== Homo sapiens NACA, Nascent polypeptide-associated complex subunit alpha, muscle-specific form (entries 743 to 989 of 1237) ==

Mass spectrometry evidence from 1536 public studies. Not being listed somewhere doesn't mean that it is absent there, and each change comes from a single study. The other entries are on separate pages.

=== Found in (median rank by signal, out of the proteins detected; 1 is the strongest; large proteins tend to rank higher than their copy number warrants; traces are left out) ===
• Tig120 fibroblasts [no. 1300 of 3500 (1 study)]
• MEL202 R625G-DEG cells [no. 1900 of 7900 (1 study)]
• OCI-Ly1 cells [no. 1900 of 7900 (1 study)]
• pancreatic neuroendocrine neoplasm [no. 1800 of 7000 (1 study)]
• epiretinal membrane [no. 750 of 1200 (1 study)]
• intestine [no. 1100 of 2400 (2 studies, 580 to 1600)]
• NCI-H1568 cells [no. 1900 of 7200 (1 study)]
• Hep3B2.1-7 cells [no. 1800 of 6600 (1 study)]
• tubulointerstitium [no. 800 of 1300 (1 study)]
• lymphoblastoid cells [no. 1400 of 3600 (2 studies, 790 to 1900)]
• SNU-423 cells [no. 1800 of 6600 (1 study)]
• temporal cortex [no. 1700 of 5300 (1 study)]
• BPH1 cells [no. 920 of 1600 (1 study)]
• KM12L4a cells [no. 1700 of 5600 (1 study)]
• carotid artery [no. 1100 of 2200 (1 study)]
• MCF7-TR cells [no. 830 of 1300 (1 study)]
• lymph node perfusate [no. 900 of 1500 (1 study)]
• giant cell tumor of bone cells [no. 2000 of 7000 (1 study)]
• ocular surface [no. 940 of 1600 (1 study)]
• meninges [no. 1200 of 2400 (1 study)]
• vertebra [no. 1800 of 5700 (1 study)]
• kidney cortex [no. 1300 of 3100 (3 studies, 160 to 1900)]
• HFFF2 cells (Homo sapiens with Human betaherpesvirus 5) [no. 2000 of 6800 (1 study)]
• endothelial cells [no. 1600 of 4300 (1 study)]
• iPSC-derived dopaminergic neurons [no. 2200 of 8800 (1 study)]
• iris [no. 1300 of 2800 (1 study)]
• outer annulus fibrosus [no. 940 of 1500 (1 study)]
• blood neutrophils [no. 1500 of 3900 (8 studies, middle half 1400 to 1700)]
• pancreatic stroma [no. 1100 of 2000 (1 study)]
• Huh7 cells (Homo sapiens with Poliovirus) [no. 1000 of 1800 (1 study)]
• VM-Cub-1 cells [no. 1200 of 2400 (1 study)]
• SUIT-2.028 cells [no. 1000 of 1700 (1 study)]
• air-liquid interface bronchial epithelial cultures (Homo sapiens with Rhinovirus C) [no. 1100 of 1900 (1 study)]
• trigeminal ganglion [no. 1200 of 2300 (1 study)]
• neural stem cells [no. 2300 of 8400 (2 studies, 330 to 4300)]
• dorsolateral prefrontal cortex [no. 1300 of 2800 (1 study)]
• seminal vesicle [no. 1100 of 1800 (1 study)]
• glomerulus [no. 1000 of 1700 (4 studies, 630 to 1500)]
• osteosarcoma cells [no. 2100 of 7100 (1 study)]
• dermis [no. 1300 of 2500 (2 studies)]
• THP-1 macrophages (Homo sapiens with Vaccinia virus) [no. 2200 of 7200 (1 study)]
• medulla oblongata [no. 1400 of 2900 (1 study)]
• HCA2 fibroblasts [no. 1100 of 2000 (1 study)]
• olfactory bulb [no. 1400 of 3000 (2 studies, 1300 to 1500)]
• bile [no. 1200 of 2000 (2 studies, 1100 to 1200)]
• 1BR3-hTERT cells [no. 2300 of 7400 (1 study)]
• GSC456 glioblastoma stem cells [no. 2200 of 7000 (1 study)]
• valve interstitial cells [no. 2300 of 7600 (1 study)]
• retinal pigment epithelium [no. 2200 of 7100 (1 study)]
• oocytes [no. 1200 of 1900 (1 study)]
• Huh7 cells (Homo sapiens with Zika virus) [no. 1100 of 1800 (1 study)]
• pelvis [no. 2000 of 5400 (1 study)]
• neutrophils [no. 1500 of 2900 (5 studies, 540 to 2800)]
• uterine fluid [no. 1300 of 2400 (1 study)]
• intracellular in epithelial cells (Pseudomonas aeruginosa with Homo sapiens) [no. 1800 of 4200 (1 study)]
• urothelial tumor cells [no. 1700 of 3700 (1 study)]
• HMEC-1 cells [no. 1600 of 3300 (1 study)]
• visceral adipose tissue [no. 1300 of 2300 (3 studies, 790 to 1500)]
• 1411H cells [no. 1300 of 2100 (1 study)]
• pleura [no. 2200 of 5500 (1 study)]
• urine [no. 1400 of 2300 (1 study)]
• MCF7 and T47D cells [no. 2500 of 7400 (1 study)]
• placental villi [no. 1700 of 3200 (1 study)]
• Huh7 cells (Homo sapiens with Dengue virus) [no. 1300 of 1800 (1 study)]
• HFFF2 cells [no. 2400 of 6700 (1 study)]
• MDA-MB-231-LM2 cells [no. 2200 of 5600 (1 study)]
• substantia nigra [no. 2100 of 5000 (2 studies, 1600 to 2600)]
• adipocytes [no. 1800 of 3700 (2 studies, 1200 to 2500)]
• skull [no. 2100 of 5100 (1 study)]
• jejunal mucosa [no. 2400 of 6400 (1 study)]
• skin mast cells [no. 1600 of 2900 (1 study)]
• adipose tissue mast cells [no. 1600 of 3000 (1 study)]
• myospheres [no. 1500 of 2500 (1 study)]
• induced hepatocytes [no. 2300 of 5900 (1 study)]
• cerebellum [no. 1800 of 3300 (3 studies, 1700 to 2200)]
• RD cells (Homo sapiens with Enterovirus A71) [no. 1600 of 2600 (1 study)]
• prefrontal cortex [no. 2900 of 8500 (1 study)]
• amniotic fluid cells [no. 1600 of 2700 (1 study)]
• temporal artery [no. 2000 of 4200 (1 study)]
• occipital artery [no. 2000 of 4200 (1 study)]
• melanoma tumor [no. 1700 of 2700 (1 study)]
• hippocampus [no. 2100 of 4200 (3 studies, 1900 to 3500)]
• placental villi (Homo sapiens with Zika virus) [no. 1800 of 3200 (1 study)]
• aortic valve [no. 2000 of 3800 (1 study)]
• pancreatic tumor [no. 2800 of 7600 (1 study)]
• proximal tubular epithelial cells [no. 2600 of 6400 (1 study)]
• kidney tubulointerstitium [no. 2700 of 6800 (1 study)]
• jejunal enterocytes [no. 2700 of 6200 (1 study)]
• platelets [no. 2000 of 3500 (4 studies, 710 to 2400)]
• urothelial tumoroids [no. 2100 of 3800 (1 study)]
• frontal cortex [no. 2200 of 3900 (4 studies, 940 to 2900)]
• iPSC-derived neuronal cells [no. 3000 of 7600 (1 study)]
• HFF cells infected with parasites (Toxoplasma gondii with Homo sapiens) [no. 2300 of 4000 (1 study)]
• kidney tubules [no. 2500 of 5000 (1 study)]
• temporal lobe [no. 2200 of 3800 (1 study)]
• osteoblasts [no. 3100 of 7100 (1 study)]
• RC-K8 cells [no. 3300 of 7800 (1 study)]
• white matter [no. 2600 of 4700 (2 studies, 1500 to 3700)]
• D283 Med cells [no. 3900 of 9600 (1 study)]
• occipital cortex [no. 2500 of 3800 (1 study)]
• mesangial cells [no. 3400 of 6800 (1 study)]
• perirhinal cortex [no. 2900 of 4900 (1 study)]
• iPSC-derived neural cells [no. 3800 of 8300 (1 study)]
• parietal cortex [no. 2600 of 3700 (1 study)]
• vertebra bone marrow [no. 3500 of 5400 (1 study)]
• CA1 region of hippocampus [no. 3400 of 5300 (1 study)]
• entorhinal cortex [no. 3300 of 4800 (1 study)]
• neurons [no. 3800 of 5800 (1 study)]
• double-positive cells [no. 3900 of 5800 (1 study)]
• telencephalic organoids [no. 4000 of 5900 (1 study)]

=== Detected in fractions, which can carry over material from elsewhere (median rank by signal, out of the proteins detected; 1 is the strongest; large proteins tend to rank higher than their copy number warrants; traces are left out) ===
• HEK293F cells, cytosol [no. 33 of 2900 (1 study)]
• IMR-90 cells, insoluble fraction [no. 110 of 7300 (1 study)]
• BLaER1 cells, chromatin [no. 97 of 4800 (1 study)]
• OE21 cells, culture medium [no. 49 of 1200 (1 study)]
• activated naive B cells, cytoplasm [no. 36 of 560 (1 study)]
• MDA-MB-231 cells, cytosol [no. 100 of 4200 (1 study)]
• UL3 cells, acid-soluble proteins [no. 32 of 340 (1 study)]
• HEK293F cells, cytoplasm [no. 130 of 5700 (1 study)]
• HEK293F cells, sucrose cushion pellet [no. 81 of 2000 (1 study)]
• umbilical vein endothelial cells, mitochondria (Homo sapiens with Acinetobacter baumannii) [no. 130 of 2600 (1 study)]
• HEK293F cells, microsomes [no. 160 of 3500 (1 study)]
• SiHa cells, cytoplasm [no. 130 of 2200 (1 study)]
• HEK293 cells, nucleus [no. 100 of 1200 (1 study)]
• HEK293 cells, soluble fraction [no. 200 of 4300 (1 study)]
• T-47D cells, extracellular vesicles [no. 83 of 690 (1 study)]
• HEK293 cells, cytosol [no. 200 of 3500 (1 study)]
• umbilical vein endothelial cells, mitochondria [no. 200 of 2900 (1 study)]
• HD-MB03 cells, nucleus [no. 170 of 2200 (1 study)]
• U2OS cells, mitochondrial membranes [no. 220 of 3600 (1 study)]
• HCT116 cells, cytoplasm [no. 210 of 3200 (1 study)]
• U2OS cells, mitochondria-enriched membranes [no. 240 of 3900 (1 study)]
• foreskin fibroblasts, cytoplasm [no. 310 of 5900 (1 study)]
• HEK293 cells, polysome fractions 9-10 [no. 220 of 2900 (1 study)]
• AC16 cells, extracellular vesicles [no. 190 of 2000 (1 study)]
• HEK293 cells, Sarkosyl-soluble fraction [no. 250 of 3300 (1 study)]
• MDS-L cells, nucleus [no. 220 of 2400 (1 study)]
• U2OS cells, microtubule-enriched residue [no. 240 of 2800 (1 study)]
• cancer-associated myofibroblasts, culture medium [no. 140 of 1000 (1 study)]
• rhabdomyosarcoma cells, membranes [no. 310 of 4500 (1 study)]
• apoptotic bodies, extracellular vesicles [no. 220 of 2200 (1 study)]
• UM-UC-3 cells, extracellular matrix [no. 120 of 650 (1 study)]
• PANC-1 cells, culture medium [no. 260 of 2800 (1 study)]
• myotubes, culture medium [no. 240 of 2500 (1 study)]
• engineered vascular tissue, soluble extract [no. 450 of 8100 (1 study)]
• IMR-90 cells, soluble fraction [no. 420 of 7100 (1 study)]
• mammary epithelial cells, ribosomes [no. 160 of 880 (1 study)]
• Caco-2 cells, culture medium [no. 240 of 2000 (1 study)]
• SH-SY5Y cells, extracellular neuromelanin-like granules [no. 240 of 1900 (1 study)]
• tumoroids, culture medium [no. 150 of 760 (1 study)]
• HepG2 cells, culture medium [no. 190 of 1100 (1 study)]
• T24 cells, extracellular matrix [no. 170 of 880 (1 study)]
• neuroblastoma tumoroids, culture medium [no. 200 of 1200 (1 study)]
• MIA PaCa-2 cells, culture medium [no. 290 of 2600 (2 studies, 290 to 300)]
• BJ fibroblasts, protein aggregates [no. 230 of 1500 (1 study)]
• C-33 A cells, cytoplasm [no. 280 of 2300 (1 study)]
• breast cancer cell lines, culture medium [no. 220 of 1500 (1 study)]
• LNCaP cells, extracellular vesicles [no. 370 of 3800 (1 study)]
• fibroblasts, cytosol [no. 460 of 6100 (1 study)]
• prostate cancer cells, culture medium [no. 360 of 3600 (2 studies, 56 to 670)]
• HCT116 cells, culture medium [no. 300 of 2400 (2 studies, 150 to 440)]
• JEG-3 cells, extracellular vesicles (Homo sapiens with Zika virus) [no. 250 of 1600 (1 study)]
• fibroblasts, cytosol (Homo sapiens with Murine respirovirus) [no. 470 of 5900 (1 study)]
• fibroblasts, mitochondria-enriched membranes [no. 340 of 3100 (1 study)]
• Huh7 cells, polysomes [no. 210 of 1100 (1 study)]
• H69AR cells, membranes [no. 180 of 830 (1 study)]
• activated naive B cells, organelles [no. 140 of 470 (1 study)]
• engineered vascular tissue, ECM-enriched extract (guanidine) [no. 580 of 7800 (1 study)]
• fetal cortex cerebroids, cellular CHAPS-soluble fraction [no. 340 of 2700 (1 study)]
• KG-1a cells, SMA-resistant membranes [no. 340 of 2700 (1 study)]
• THP-1 macrophages, culture medium [no. 230 of 1200 (2 studies, 210 to 260)]
• Kelly cells, culture medium [no. 180 of 690 (1 study)]
• MIA PaCa-2 cells, soluble fraction [no. 310 of 2000 (1 study)]
• iPSC-derived cardiomyocytes, culture medium [no. 270 of 1500 (1 study)]
• pancreatic ductal adenocarcinoma cells, secretome [no. 390 of 3100 (1 study)]
• HEK293 cells, nucleoplasm [no. 430 of 3700 (2 studies, 220 to 640)]
• Man-13 embryonic stem cells, culture medium [no. 340 of 2300 (1 study)]
• aorta, anion exchange early peak [no. 240 of 1200 (1 study)]
• U937 cells, culture medium [no. 330 of 2100 (1 study)]
• THP-1 cells, culture medium [no. 330 of 2000 (1 study)]
• HNSCC cell lines, culture medium [no. 420 of 3000 (1 study)]
• skeletal muscle, mitochondria-enriched fraction [no. 250 of 1100 (1 study)]
• JEG-3 cells, extracellular vesicles [no. 310 of 1600 (1 study)]
• HUVEC, culture medium [no. 430 of 3100 (1 study)]
• kidney organoids, cellular fraction [no. 510 of 4100 (1 study)]
• NB-19 cells, culture medium [no. 220 of 750 (1 study)]
• HS-5 cells, culture medium [no. 350 of 1900 (1 study)]
• HCT116 cells, membranes [no. 490 of 3800 (1 study)]
• pancreatic cancer cell lines, cell surface [no. 490 of 3600 (1 study)]
• induced pluripotent stem cells, mitochondria-enriched membranes [no. 490 of 3300 (1 study)]
• fibroblasts, organelles (Homo sapiens with Murine respirovirus) [no. 700 of 6700 (1 study)]
• KU812 cells, RNA-binding proteome [no. 320 of 1400 (1 study)]
• Jurkat cells, SMA-resistant membranes [no. 330 of 1500 (1 study)]
• BEAS-2B cells, cytoplasm [no. 540 of 3800 (1 study)]
• fibroblasts, culture medium [no. 320 of 1300 (1 study)]
• colorectal cancer organoids, culture medium [no. 530 of 3700 (1 study)]
• COLO 205 cells, culture medium [no. 420 of 2200 (1 study)]
• iPSC-derived astrocytes, extracellular vesicles (Homo sapiens with JC polyomavirus) [no. 530 of 3600 (1 study)]
• middle frontal gyrus, membranes [no. 370 of 1700 (1 study)]
• BxPC-3 cells, culture medium [no. 460 of 2600 (1 study)]
• Huh7 cells, cytoplasm [no. 690 of 5700 (1 study)]
• HEK293F cells, nucleus [no. 660 of 5100 (1 study)]
• HAP1 cells, mitochondria [no. 490 of 2700 (1 study)]
• fibroblasts, organelles [no. 770 of 6700 (1 study)]
• 16HBE14o- cells, microvesicles [no. 590 of 3800 (1 study)]
• Jurkat cells, nucleus [no. 420 of 1900 (1 study)]
• MDA-MB-231 cells, extracellular vesicles [no. 440 of 2000 (1 study)]
• H2228 cells, culture medium [no. 360 of 1300 (1 study)]
• induced pluripotent stem cells, culture medium [no. 390 of 1600 (1 study)]
• WI-26 fibroblasts, culture medium [no. 440 of 2000 (1 study)]
• 16HBE14o- cells, extracellular vesicles [no. 340 of 1200 (1 study)]
• colorectal cancer cell lines, culture medium [no. 640 of 4100 (1 study)]
• OMM2.5 cells, extracellular vesicles [no. 400 of 1600 (1 study)]
• glioblastoma cells, culture medium [no. 490 of 2300 (2 studies, 460 to 520)]
• stomach, ultrafiltrate below 10 kDa [no. 420 of 1700 (1 study)]
• HL-60 cells, nucleus [no. 440 of 1900 (1 study)]
• pancreatic cancer cell lines, culture medium [no. 560 of 2900 (2 studies, 410 to 700)]
• HEK293T cells, culture medium [no. 410 of 1600 (1 study)]
• HEK293 cells, mitochondria [no. 730 of 4900 (2 studies, 640 to 820)]
• Jurkat cells, extracellular vesicles [no. 670 of 4100 (2 studies, 300 to 1000)]
• LoVo cells, culture medium [no. 480 of 2100 (1 study)]
• MCF-7 cells, extracellular vesicles [no. 500 of 2300 (2 studies, 410 to 590)]
• PC-3 cells, extracellular vesicles [no. 630 of 3600 (1 study)]
• A549 cells, early endosomes (Homo sapiens with Influenza A virus) [no. 920 of 7400 (1 study)]
• SH-SY5Y cells, mitochondria [no. 580 of 3000 (1 study)]
• ASC52telo cells, extracellular vesicles [no. 650 of 3700 (1 study)]
• HEK293T cells, mitochondria [no. 570 of 2800 (2 studies, 370 to 770)]
• HEK293 cells, exported nanoparticle-condensate complexes [no. 540 of 2500 (1 study)]
• pancreatic cancer cells, culture medium [no. 400 of 1300 (1 study)]
• trophectoderm stem cells, extracellular vesicles [no. 530 of 2300 (1 study)]
• HEK293 cells, polysome fractions 11-20 [no. 540 of 2300 (1 study)]
• iPSC-derived astrocytes, extracellular vesicles [no. 680 of 3600 (1 study)]
• MEG-01 cells, secretome [no. 550 of 2300 (1 study)]
• lung cancer cell lines, culture medium [no. 740 of 4100 (1 study)]
• MDA-MB-231 cells, membranes [no. 760 of 4300 (1 study)]
• MIA PaCa-2 cells, membranes [no. 570 of 2300 (1 study)]
• aorta, anion exchange late peak [no. 490 of 1700 (1 study)]
• 16HBE14o- cells, microvesicles (Homo sapiens with Mycobacteroides abscessus) [no. 820 of 4500 (1 study)]
• K562 cells, lysosomes [no. 740 of 3700 (1 study)]
• virions (Zaire ebolavirus with Homo sapiens) [no. 700 of 3300 (1 study)]
• SW480 cells, culture medium [no. 580 of 2200 (1 study)]
• cancer-associated fibroblasts, culture medium [no. 790 of 4100 (1 study)]
• HEK293T cells, FUS droplets [no. 630 of 2400 (1 study)]
• pancreatic stellate cells, culture medium [no. 610 of 2100 (1 study)]
• blood plasma, depleted of abundant proteins [no. 620 of 2200 (3 studies, 400 to 1000)]
• K562 cells, NP-40-soluble fraction [no. 1000 of 5400 (1 study)]
• liver, microsomes [no. 870 of 3800 (1 study)]
• MDA-MB-468 cells, culture medium [no. 690 of 2400 (1 study)]